## NF-kappa-B essential modulator (key), Drosophila melanogaster [Q9GYV5]

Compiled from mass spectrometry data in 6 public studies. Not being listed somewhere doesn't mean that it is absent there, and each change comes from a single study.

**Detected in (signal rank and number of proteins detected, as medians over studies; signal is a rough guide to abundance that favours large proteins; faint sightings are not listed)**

prepupa [rank 1000 of 6900 (1 study)]
larva [rank 2500 of 5100 (2 studies, 1500 to 3600)]
S2R+ cells [rank 2900 of 4200 (1 study)]
testis [rank 3800 of 5700 (1 study)]

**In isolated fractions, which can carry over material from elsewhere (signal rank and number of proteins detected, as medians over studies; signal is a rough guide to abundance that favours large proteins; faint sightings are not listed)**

Kc167 cells, nucleus [rank 750 of 3600 (1 study)]

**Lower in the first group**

Drosophila S2R+ cells; Virilizer knockdown vs lacZ control knockdown: 1.6x (n=4)

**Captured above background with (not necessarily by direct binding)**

anti-GFP pull-downs from salivary glands of third instar Drosophila melanogaster larvae; MIM-Emerald pull-down vs yw control pull-down: 5.5x (n=4)